Title: Interaction partners of Myc-tagged wild-type PKC alpha pulled down from human U87MG glioblastoma cells

Human U87MG glioblastoma cells were transiently transfected with Myc-tagged wild-type protein kinase C alpha (PKCα) or with an empty vector. Tagged protein and its associated partners were captured on anti-Myc beads. Proteins enriched over the empty-vector pull-down are candidate PKCα interactors. PKCα is a conventional PKC isoform, activated by calcium and diacylglycerol, that phosphorylates serine and threonine residues on many substrates.

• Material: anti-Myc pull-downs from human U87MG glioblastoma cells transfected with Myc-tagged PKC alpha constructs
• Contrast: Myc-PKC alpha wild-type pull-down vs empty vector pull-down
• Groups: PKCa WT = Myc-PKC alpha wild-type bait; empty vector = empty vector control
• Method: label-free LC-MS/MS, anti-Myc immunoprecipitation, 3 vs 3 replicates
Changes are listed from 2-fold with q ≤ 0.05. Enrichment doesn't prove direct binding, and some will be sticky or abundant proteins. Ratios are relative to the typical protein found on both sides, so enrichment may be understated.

Of 725 proteins compared, 31 were enriched.

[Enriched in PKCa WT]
gene_name	protein_id	fold	same_direction_in
PRKCA	P17252	27000×	3/3
CDC37	Q16543	250×	3/3
HSP90AA1	P07900	55×	3/3
HSP90AB1	P08238	18×	3/3
AIP	O00170	4×	3/3
SLC25A11	Q02978	3.4×	3/3
PSMB2	P49721	3.3×	3/3
DPM1	O60762	3.3×	3/3
RPL6	Q02878	3.1×	3/3
MYO1B	O43795	2.9×	3/3
CCT7	Q99832	2.8×	3/3
CAND1	Q86VP6	2.8×	3/3
CHP1	Q99653	2.8×	3/3
UBA52	P62987	2.7×	3/3
TFPI	P10646	2.7×	3/3
SERPINH1	P50454	2.6×	3/3
PSMA5	P28066	2.4×	3/3
TPI1	P60174	2.3×	3/3
PSMD1	Q99460	2.2×	3/3
RPL18	Q07020	2.2×	3/3
RPL12	P30050	2.1×	3/3
SQSTM1	Q13501	2.1×	3/3
SFXN3	Q9BWM7	2.1×	3/3
CTSD	P07339	2×	3/3

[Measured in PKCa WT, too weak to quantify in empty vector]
gene	protein_id	replicates_detected
HSP90AB2P	Q58FF8	3/3
PLXNA1	Q9UIW2	3/3
ANKRD18A/ANKRD18B	Q8IVF6	3/3
KLHDC10	Q6PID8	3/3
RAB39A	Q14964	3/3
PSMB6	P28072	3/3
H1-2/H1-4/H1-3/…	P16403	3/3

Apart from the bait, the strongest enrichment is of the kinase-specific co-chaperone CDC37 together with HSP90 alpha and beta, the chaperone machinery that folds and stabilises many protein kinases. Proteasome subunits and several large-subunit ribosomal proteins are also modestly enriched. The bait was overexpressed from a transfected plasmid, so some partners may reflect handling of excess or newly made protein rather than signalling complexes at normal levels.